Title: GstD3, Inactive glutathione S-transferase D3 in Drosophila melanogaster [Q9VG97]

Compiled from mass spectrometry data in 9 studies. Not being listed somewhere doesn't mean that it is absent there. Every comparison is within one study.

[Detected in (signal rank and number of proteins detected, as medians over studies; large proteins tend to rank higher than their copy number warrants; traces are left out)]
prepupa — no. 680 of 6900 (1 study)
testis — no. 720 of 5700 (1 study)
larva — no. 1300 of 5100 (2 studies, 1300 to 1400)
whole body — no. 1800 of 4900 (2 studies, 1300 to 2200)
head — no. 1900 of 5100 (2 studies, 1700 to 2100)
preblastoderm embryo extract — no. 1500 of 2500 (1 study)

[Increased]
dissected guts of adult male Drosophila melanogaster; P. entomophila infection (16 h) vs uninfected: 1.9x (n=5)

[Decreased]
fat body of third instar Drosophila melanogaster larvae; POLγ exonuclease-deficient mtDNA mutator vs tamas wild-type control: 5.9x (n=4)
wing imaginal discs of third-instar larvae of Drosophila melanogaster; RpS3 heterozygous mutant vs wild type: 1.6x (n=3)